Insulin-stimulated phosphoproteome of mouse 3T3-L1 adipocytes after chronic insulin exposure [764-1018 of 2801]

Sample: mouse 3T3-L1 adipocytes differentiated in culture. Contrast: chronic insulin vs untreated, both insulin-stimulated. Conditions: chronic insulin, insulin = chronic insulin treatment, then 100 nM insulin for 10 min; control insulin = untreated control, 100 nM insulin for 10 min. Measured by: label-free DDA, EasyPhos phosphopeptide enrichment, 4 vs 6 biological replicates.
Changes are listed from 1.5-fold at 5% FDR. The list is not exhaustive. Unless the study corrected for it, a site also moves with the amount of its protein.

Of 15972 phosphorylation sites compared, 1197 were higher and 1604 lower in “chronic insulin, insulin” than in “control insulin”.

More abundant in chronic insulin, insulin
Etv6 T31 (Transcription factor ETV6) [P97360]: 2.2×; Palm T249 (Paralemmin-1) [Q9Z0P4]: 2.2×; Map4 S1124 (Microtubule-associated protein 4) [P27546]: 2.2×; Gorasp2 S411 (Golgi reassembly-stacking protein 2) [Q99JX3]: 2.2×; Filip1l S1080 (Filamin A-interacting protein 1-like) [Q6P6L0]: 2.2×; Ppa1 S275 (Inorganic pyrophosphatase) [Q9D819]: 2.1×; Pafah1b2 T220 (Platelet-activating factor acetylhydrolase IB subunit alpha2) [Q61206]: 2.1×; Mtfr1 S129 (Mitochondrial fission regulator 1) [Q99MB2]: 2.1×; Glcci1 S388 (Glucocorticoid-induced transcript 1 protein) [Q8K3I9]: 2.1×; Rnf6 S183 (E3 ubiquitin-protein ligase RNF6) [Q9DBU5]: 2.1×; Strap S335 (Serine-threonine kinase receptor-associated protein) [Q9Z1Z2]: 2.1×; Sipa1l1 S1387 (Signal-induced proliferation-associated 1-like protein 1) [Q8C0T5]: 2.1×; Clint1 S307 (Clathrin interactor 1) [Q99KN9]: 2.1×; Zranb2 S188 (Zinc finger Ran-binding domain-containing protein 2) [Q9R020]: 2.1×; Jmjd1c S320 and/or T322 and/or T324 (Probable JmjC domain-containing histone demethylation protein 2C) [Q69ZK6]: 2.1×; Npm1 T95 (Nucleophosmin) [Q61937]: 2.1×.
Cd44 S742 (CD44 antigen) [P15379]: 2.1×; Pcm1 S110 (Pericentriolar material 1 protein) [Q9R0L6]: 2.1×; MGI:1913671 S156 (UPF0690 protein C1orf52 homolog) [Q9CWU4]: 2.1×; Nab2 S479 (NGFI-A-binding protein 2) [Q61127]: 2.1×; Bud13 S376 (BUD13 homolog) [Q8R149]: 2.1×; Map1a S644 (Microtubule-associated protein 1A) [Q9QYR6]: 2.1×; Pex14 S334 (Peroxisomal membrane protein PEX14) [Q9R0A0]: 2.1×; Cobll1 S551 (Cordon-bleu protein-like 1) [Q3UMF0]: 2.1×; Sorbs1 S345 (Sorbin and SH3 domain-containing protein 1) [Q62417]: 2.1×; Trak1 S534 (Trafficking kinesin-binding protein 1) [Q6PD31]: 2.1×; Trappc12 S17 (Trafficking protein particle complex subunit 12) [Q8K2L8]: 2.1×; Pcm1 S1959 (Pericentriolar material 1 protein) [Q9R0L6]: 2.1×; Glcci1 S248 (Glucocorticoid-induced transcript 1 protein) [Q8K3I9]: 2.1×; Cep170 S1102 (Centrosomal protein of 170 kDa) [Q6A065]: 2.1×; Tnks1bp1 S1373 (182 kDa tankyrase-1-binding protein) [P58871]: 2.1×; Map6 S905 (Microtubule-associated protein 6) [Q7TSJ2]: 2.1×.
Srsf9 S190 (Serine/arginine-rich splicing factor 9) [Q9D0B0]: 2.1×; Tnks1bp1 S437 (182 kDa tankyrase-1-binding protein) [P58871]: 2.1×; Arpp19 S62 (cAMP-regulated phosphoprotein 19) [P56212]: 2.1×; Eif4g3 S164 (Eukaryotic translation initiation factor 4 gamma 3) [Q80XI3]: 2.1×; Tsc22d4 S189 (TSC22 domain family protein 4) [Q9EQN3]: 2.1×; Yy1 S120 (Transcriptional repressor protein YY1) [Q00899]: 2.1×; Klf13 S163 (Krueppel-like factor 13) [Q9JJZ6]: 2.1×; Ttc1 S69 (Tetratricopeptide repeat protein 1) [Q91Z38]: 2.1×; Sipa1l3 S1538 (Signal-induced proliferation-associated 1-like protein 3) [G3X9J0]: 2.1×; Trappc12 S15 (Trafficking protein particle complex subunit 12) [Q8K2L8]: 2.1×; Sfr1 S163 (Swi5-dependent recombination DNA repair protein 1 homolog) [Q8BP27]: 2.1×; Slc2a1 T478 (Solute carrier family 2, facilitated glucose transporter member 1) [P17809]: 2.1×; Gorasp2 S432 (Golgi reassembly-stacking protein 2) [Q99JX3]: 2.1×; Spag7 S114 (Sperm-associated antigen 7) [Q7TNE3]: 2.1×; Pml T535 (Protein PML) [Q60953]: 2.1×; Atxn2 T710 (Ataxin-2) [O70305]: 2.1×.
Daxx T523 (Death domain-associated protein 6) [O35613]: 2.1×; Cgnl1 S284 (Cingulin-like protein 1) [Q6AW69]: 2.1×; Tgfb1i1 T33 (Transforming growth factor beta-1-induced transcript 1 protein) [Q62219]: 2.1×; Ahnak S5607 (AHNAK nucleoprotein) [E9Q616]: 2.1×; Nup35 S73 (Nucleoporin NUP35) [Q8R4R6]: 2.1×; Glcci1 S386 (Glucocorticoid-induced transcript 1 protein) [Q8K3I9]: 2.1×; Zcchc8 T474 and/or T482 (Zinc finger CCHC domain-containing protein 8) [Q9CYA6]: 2.1×; Bnip3l S119 (BCL2/adenovirus E1B 19 kDa protein-interacting protein 3-like) [Q9Z2F7]: 2.1×; Palm S112 (Paralemmin-1) [Q9Z0P4]: 2.1×; Map2 S1785 (Microtubule-associated protein 2) [P20357]: 2.1×; Etv6 S185 and/or S194 (Transcription factor ETV6) [P97360]: 2.1×; Mplkip S46 (M-phase-specific PLK1-interacting protein) [Q9D011]: 2.1×; Lpin2 S243 (Phosphatidate phosphatase LPIN2) [Q99PI5]: 2.1×; Kct2 S165 (Keratinocyte-associated transmembrane protein 2) [Q8K201]: 2.1×; Tmf1 S340 (TATA element modulatory factor) [B9EKI3]: 2.1×; Nfil3 S286 (Nuclear factor interleukin-3-regulated protein) [O08750]: 2×.
Ndel1 S194 and/or S198 (Nuclear distribution protein nudE-like 1) [Q9ERR1]: 2×; Tnks1bp1 S807 (182 kDa tankyrase-1-binding protein) [P58871]: 2×; Tgoln1 S231 (Trans-Golgi network integral membrane protein 1) [Q62313]: 2×; Eif4b S459 (Eukaryotic translation initiation factor 4B) [Q8BGD9]: 2×; Pcm1 S65 (Pericentriolar material 1 protein) [Q9R0L6]: 2×; Map1a S1208 (Microtubule-associated protein 1A) [Q9QYR6]: 2×; Luzp1 S395 (Leucine zipper protein 1) [Q8R4U7]: 2×; Caprin1 S305 (Caprin-1) [Q60865]: 2×; Trak1 T536 (Trafficking kinesin-binding protein 1) [Q6PD31]: 2×; Erc1 S17 and/or S21 (ELKS/Rab6-interacting/CAST family member 1) [Q99MI1]: 2×; Aftph S151 (Aftiphilin) [Q80WT5]: 2×; Tle3 T333 (Transducin-like enhancer protein 3) [Q08122]: 2×; Rab11fip5 S480 (Rab11 family-interacting protein 5) [Q8R361]: 2×; Dlc1 S89 (Rho GTPase-activating protein 7) [Q9R0Z9]: 2×; Tjp2 S1044 (Tight junction protein 2) [Q9Z0U1]: 2×; Pvr T407 (Poliovirus receptor) [Q8K094]: 2×.
Ikbkg S380 (NF-kappa-B essential modulator) [O88522]: 2×; Luzp1 S660 (Leucine zipper protein 1) [Q8R4U7]: 2×; Map4 S475 (Microtubule-associated protein 4) [P27546]: 2×; Cgnl1 S416 (Cingulin-like protein 1) [Q6AW69]: 2×; Gtf2f1 S439 (General transcription factor IIF subunit 1) [Q3THK3]: 2×; Map1a S908 (Microtubule-associated protein 1A) [Q9QYR6]: 2×; Cdv3 S131 (Protein CDV3) [Q4VAA2]: 2×; Frmd4a S679 (FERM domain-containing protein 4A) [Q8BIE6]: 2×; Sp100 T316 (Nuclear autoantigen Sp-100) [O35892]: 2×; Larp4 S642 (La-related protein 4) [Q8BWW4]: 2×; Tacc2 S419 (Transforming acidic coiled-coil-containing protein 2) [Q9JJG0]: 2×; Pls3 S293 (Plastin-3) [Q99K51]: 2×; Bud13 S121 (BUD13 homolog) [Q8R149]: 2×; Snx2 T101 (Sorting nexin-2) [Q9CWK8]: 2×; Raph1 S197 (Ras association (RalGDS/AF-6) and pleckstrin homology domains 1) [F2Z3U3]: 2×; Rtn4 S145 (Reticulon-4) [Q99P72]: 2×.
Pygo2 T268 (Pygopus 2) [Q80V76]: 2×; Pcm1 S644 (Pericentriolar material 1 protein) [Q9R0L6]: 2×; Bin1 S324 (Myc box-dependent-interacting protein 1) [O08539]: 2×; Tle3 T328 (Transducin-like enhancer protein 3) [Q08122]: 2×; Rabep1 S393 (Rab GTPase-binding effector protein 1) [O35551]: 2×; Cald1 S176 (Caldesmon 1) [E9QA15]: 2×; Med26 S361 (Mediator of RNA polymerase II transcription subunit 26) [Q7TN02]: 2×; Eif4b S183 (Eukaryotic translation initiation factor 4B) [Q8BGD9]: 2×; Tle3 T312 (Transducin-like enhancer protein 3) [Q08122]: 2×; Npm1 Y67 (Nucleophosmin) [Q61937]: 2×; Spp1 S290 (Osteopontin) [P10923]: 2×; Phactr4 S457 (Phosphatase and actin regulator 4) [Q501J7]: 2×; Srpk1 S450 (SRSF protein kinase 1) [O70551]: 2×; Vcl Y822 (Vinculin) [Q64727]: 2×; Atn1 T654 (Atrophin-1) [O35126]: 2×; Pacsin2 S375 (Protein kinase C and casein kinase substrate in neurons protein 2) [Q9WVE8]: 2×.
Enah S740 (Protein enabled homolog) [Q03173]: 2×; Calu T65 (Calumenin) [O35887]: 2×; Sfr1 S67 (Swi5-dependent recombination DNA repair protein 1 homolog) [Q8BP27]: 2×; Sfr1 S71 (Swi5-dependent recombination DNA repair protein 1 homolog) [Q8BP27]: 2×; Pphln1 S154 (Periphilin-1) [Q8K2H1]: 2×; Fnbp1l S501 (Formin-binding protein 1-like) [Q8K012]: 2×; Htatsf1 S679 (17S U2 SnRNP complex component HTATSF1) [Q8BGC0]: 2×; Hirip3 T141 (HIRA-interacting protein 3) [Q8BLH7]: 2×; Magi1 S1341 (Membrane-associated guanylate kinase, WW and PDZ domain-containing protein 1) [Q6RHR9]: 2×; Map1a S991 (Microtubule-associated protein 1A) [Q9QYR6]: 2×; Peak1 S282 (Inactive tyrosine-protein kinase PEAK1) [Q69Z38]: 2×; Hebp1 S111 (Heme-binding protein 1) [Q9R257]: 2×; Ecm1 S556 (Extracellular matrix protein 1) [Q61508]: 2×; Cdv3 S51 (Protein CDV3) [Q4VAA2]: 2×; Pak2 T143 (Serine/threonine-protein kinase PAK 2) [Q8CIN4]: 2×; Srpk1 T448 (SRSF protein kinase 1) [O70551]: 2×.

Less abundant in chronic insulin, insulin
Fam83h S970 (Protein FAM83H) [Q148V8]: 3.7×; Sec16a S558 (Protein transport protein Sec16A) [E9QAT4]: 3.7×; Nelfe S51 (Negative elongation factor E) [P19426]: 3.7×; Eml3 S199 (Echinoderm microtubule-associated protein-like 3) [Q8VC03]: 3.7×; Ybx1 S100 (Y-box-binding protein 1) [P62960]: 3.7×; Samd4b S271 (Protein Smaug homolog 2) [Q80XS6]: 3.7×; Depdc5 S1518 (GATOR1 complex protein DEPDC5) [P61460]: 3.7×; Rps6ka4 S682 (Ribosomal protein S6 kinase alpha-4) [Q9Z2B9]: 3.7×; Otud7b S680 (OTU domain-containing protein 7B) [B2RUR8]: 3.7×; Cic T408 and/or S421 (Protein capicua homolog) [Q924A2]: 3.7×; Camsap2 S836 (Calmodulin-regulated spectrin-associated protein 2) [Q8C1B1]: 3.7×; Ccdc9b S138 (Coiled-coil domain-containing protein 9B) [A3KGF9]: 3.7×; Nfia S288 (Nuclear factor 1 A-type) [Q02780]: 3.7×; Prr14 S135 (Proline-rich protein 14) [Q7TPN9]: 3.7×; Hspa4 S816 (Heat shock 70 kDa protein 4) [Q61316]: 3.7×; Cep170b T541 (Centrosomal protein of 170 kDa protein B) [Q80U49]: 3.7×; Pitpnm1 S600 (Membrane-associated phosphatidylinositol transfer protein 1) [O35954]: 3.7×; Myo9a S2296 (Unconventional myosin-IXa) [Q8C170]: 3.7×; Tbc1d4 S324 (TBC1 domain family member 4) [Q8BYJ6]: 3.6×; Zfp358 S546 (Zinc finger protein 358) [E9Q8M1]: 3.6×; Phf2 S459 (Lysine-specific demethylase PHF2) [Q9WTU0]: 3.6×; Tns2 S455 (Tensin-2) [Q8CGB6]: 3.6×; Rps6ka3 S375 (Ribosomal protein S6 kinase alpha-3) [P18654]: 3.6×; Crtc3 S396 (CREB-regulated transcription coactivator 3) [Q91X84]: 3.6×; Herc1 S1512 (HECT-type E3 ubiquitin transferase) [E9PZP8]: 3.6×.
Mrtfb S66 (Myocardin-related transcription factor B) [P59759]: 3.6×; Brat1 S746 (Integrator complex assembly factor BRAT1) [Q8C3R1]: 3.6×; Tns1 T1420 (Tensin-1) [E9Q0S6]: 3.6×; Raph1 S611 (Ras association (RalGDS/AF-6) and pleckstrin homology domains 1) [F2Z3U3]: 3.6×; Ranbp3 T165 (Ran-binding protein 3) [Q9CT10]: 3.6×; Mrtfa T842 (Myocardin-related transcription factor A) [Q8K4J6]: 3.6×; Adrb3 S247 (Beta-3 adrenergic receptor) [P25962]: 3.6×; Pde3b S536 (cGMP-inhibited 3',5'-cyclic phosphodiesterase 3B) [Q61409]: 3.6×; Irs1 S265 (Insulin receptor substrate 1) [P35569]: 3.6×; Efr3a T365 (Protein EFR3 homolog A) [Q8BG67]: 3.6×; Myo18a S983 (Unconventional myosin-XVIIIa) [Q9JMH9]: 3.6×; Ogfod1 S400 (Prolyl 3-hydroxylase OGFOD1) [Q3U0K8]: 3.6×; Hspa4 T540 (Heat shock 70 kDa protein 4) [Q61316]: 3.6×; Tnk2 S622 (Activated CDC42 kinase 1) [O54967]: 3.5×; Tns2 Y838 (Tensin-2) [Q8CGB6]: 3.5×; Kmt2c S4256 (Histone-lysine N-methyltransferase 2C) [Q8BRH4]: 3.5×; Larp4b T577 (La-related protein 4B) [Q6A0A2]: 3.5×; Csnk1g3 T368 (Casein kinase I isoform gamma-3) [Q8C4X2]: 3.5×; Bnip3l S165 (BCL2/adenovirus E1B 19 kDa protein-interacting protein 3-like) [Q9Z2F7]: 3.5×; Zc3h11a S289 (Zinc finger CCCH domain-containing protein 11A) [Q6NZF1]: 3.5×; Tbc1d4 S764 (TBC1 domain family member 4) [Q8BYJ6]: 3.5×; Senp2 S332 (Sentrin-specific protease 2) [Q91ZX6]: 3.5×; Cavin1 S173 and/or S177 (Caveolae-associated protein 1) [O54724]: 3.5×; Dhx29 S198 (ATP-dependent RNA helicase DHX29) [Q6PGC1]: 3.5×; Ei24 S47 (Etoposide-induced protein 2.4) [Q61070]: 3.5×.
Usp5 S783 (Ubiquitin carboxyl-terminal hydrolase 5) [P56399]: 3.5×; Ahnak S211 (AHNAK nucleoprotein) [E9Q616]: 3.5×; Zfyve16 S906 (Zinc finger FYVE domain-containing protein 16) [Q80U44]: 3.5×; Tank S380 (TRAF family member-associated NF-kappa-B activator) [P70347]: 3.5×; Mtx3 S311 (Metaxin) [D3YTP3]: 3.5×; Hgsnat S238 (Heparan-alpha-glucosaminide N-acetyltransferase) [Q3UDW8]: 3.4×; Bod1l S656 (Biorientation of chromosomes in cell division protein 1-like 1) [E9Q6J5]: 3.4×; Ube3b S420 (Ubiquitin-protein ligase E3B) [Q9ES34]: 3.4×; Srrm2 S700 and/or S702 and/or S704 (Serine/arginine repetitive matrix protein 2) [Q8BTI8]: 3.4×; Plin3 S245 (Perilipin-3) [Q9DBG5]: 3.4×; Trim28 S473 (Transcription intermediary factor 1-beta) [Q62318]: 3.4×; Stk11ip S444 (Serine/threonine-protein kinase 11-interacting protein) [Q3TAA7]: 3.4×; Ap3d1 S755 (AP-3 complex subunit delta-1) [O54774]: 3.4×; Twf1 S143 (Twinfilin-1) [Q91YR1]: 3.4×; Ap3d1 T758 (AP-3 complex subunit delta-1) [O54774]: 3.4×; Dgat1 S17 (Diacylglycerol O-acyltransferase 1) [Q9Z2A7]: 3.4×; Add3 T409 (Gamma-adducin) [Q9QYB5]: 3.4×; Pde3b S15 (cGMP-inhibited 3',5'-cyclic phosphodiesterase 3B) [Q61409]: 3.4×; Nek9 S839 (Serine/threonine-protein kinase Nek9) [Q8K1R7]: 3.4×; Tnk2 T584 (Activated CDC42 kinase 1) [O54967]: 3.4×; Pum1 S710 (Pumilio homolog 1) [Q80U78]: 3.4×; Add1 S12 (Alpha-adducin) [Q9QYC0]: 3.4×; Supt6h S91 (Transcription elongation factor SPT6) [Q62383]: 3.4×; Upf3b S447 (UPF3 regulator of nonsense transcripts homolog B (yeast)) [Q3ULL6]: 3.4×; Sik2 S545 (Serine/threonine-protein kinase SIK2) [Q8CFH6]: 3.4×.
Nrip1 S543 (Nuclear receptor-interacting protein 1) [Q8CBD1]: 3.4×; Adat1 S191 (tRNA-specific adenosine deaminase 1) [Q9JHI2]: 3.4×; Niban2 S653 (Protein Niban 2) [Q8R1F1]: 3.4×; Gab1 S266 (GRB2-associated-binding protein 1) [Q9QYY0]: 3.4×; Tbc1d12 S307 (TBC1 domain family member 12) [Q6A039]: 3.4×; Ppp1r12c S411 (Protein phosphatase 1 regulatory subunit 12C) [Q3UMT1]: 3.4×; Rfx7 S418 (DNA-binding protein RFX7) [F8VPJ6]: 3.3×; Rps6kb1 S441 and/or T444 (Ribosomal protein S6 kinase beta-1) [Q8BSK8]: 3.3×; Usp6nl S544 (USP6 N-terminal-like protein) [Q80XC3]: 3.3×; Zmym2 T839 (Zinc finger MYM-type protein 2) [Q9CU65]: 3.3×; Rps6 S244 (Small ribosomal subunit protein eS6) [P62754]: 3.3×; Lmo7 S982 (LIM domain only 7) [E9PYF4]: 3.3×; Cdk13 S329 (Cyclin-dependent kinase 13) [Q69ZA1]: 3.3×; Akap1 S428 (A-kinase anchor protein 1, mitochondrial) [O08715]: 3.3×; Hps5 T664 (BLOC-2 complex member HPS5) [P59438]: 3.3×; Acsl1 T280 (Long-chain-fatty-acid--CoA ligase 1) [P41216]: 3.3×; Cmc2 S71 (COX assembly mitochondrial protein 2 homolog) [Q8K199]: 3.3×; Git1 S579 (ARF GTPase-activating protein GIT1) [Q68FF6]: 3.3×; Snx29 S815 (Sorting nexin-29) [Q9D3S3]: 3.3×; Mapk3 Y205 (Mitogen-activated protein kinase 3) [Q63844]: 3.3×; Irs1 Y1173 (Insulin receptor substrate 1) [P35569]: 3.3×; Dab2ip S992 (Disabled homolog 2-interacting protein) [Q3UHC7]: 3.3×; Rapgef1 S326 (CRK SH3-binding GNRP) [Q3UHC1]: 3.3×; Serbp1 S202 (SERPINE1 mRNA-binding protein 1) [Q9CY58]: 3.3×; Tns1 S575 (Tensin-1) [E9Q0S6]: 3.3×.
Add1 T482 (Alpha-adducin) [Q9QYC0]: 3.3×; Arhgap5 S968 (Rho GTPase-activating protein 5) [P97393]: 3.3×; Rexo1 S487 (RNA exonuclease 1 homolog) [Q7TT28]: 3.3×; Tpr T2135 (Nucleoprotein TPR) [F6ZDS4]: 3.3×; Aifm1 S121 (Apoptosis-inducing factor 1, mitochondrial) [Q9Z0X1]: 3.3×; Csad S62 (Cysteine sulfinic acid decarboxylase) [Q9DBE0]: 3.3×; Syne2 S6379 (Nesprin-2) [Q6ZWQ0]: 3.3×; Znf318 S557 (Zinc finger protein 318) [Q99PP2]: 3.2×; Gigyf1 S24 (GRB10-interacting GYF protein 1) [Q99MR1]: 3.2×; Akap12 S270 (A-kinase anchor protein 12) [Q9WTQ5]: 3.2×; Cabin1 S2126 (Calcineurin-binding protein cabin-1) [G3X8Q1]: 3.2×; Snrnp70 S226 (U1 small nuclear ribonucleoprotein 70 kDa) [Q62376]: 3.2×; Sash1 S1014 (SAM and SH3 domain-containing protein 1) [P59808]: 3.2×; Dync1li1 T513 (Cytoplasmic dynein 1 light intermediate chain 1) [Q8R1Q8]: 3.2×; Ranbp9 S402 (Ran-binding protein 9) [P69566]: 3.2×; Yeats2 S534 (YEATS domain-containing protein 2) [Q3TUF7]: 3.2×; Irs1 S3 (Insulin receptor substrate 1) [P35569]: 3.2×; Plcg1 S1248 (1-phosphatidylinositol 4,5-bisphosphate phosphodiesterase gamma-1) [Q62077]: 3.2×; Rictor S1173 (Rapamycin-insensitive companion of mTOR) [Q6QI06]: 3.2×; Bltp3a S430 (Bridge-like lipid transfer protein family member 3A) [B2KF50]: 3.2×; Eml3 S177 (Echinoderm microtubule-associated protein-like 3) [Q8VC03]: 3.2×; Pitpnm2 S880 (Membrane-associated phosphatidylinositol transfer protein 2) [Q6ZPQ6]: 3.2×; Mef2a T480 (Myocyte-specific enhancer factor 2A) [Q60929]: 3.2×; Mib1 T815 (E3 ubiquitin-protein ligase MIB1) [Q80SY4]: 3.2×; Cavin2 S296 (Caveolae-associated protein 2) [Q63918]: 3.2×.
Kif13b Y1450 (Kinesin family member 13B) [A0A286YCV9]: 3.2×; Champ1 S532 (Chromosome alignment-maintaining phosphoprotein 1) [Q8K327]: 3.2×.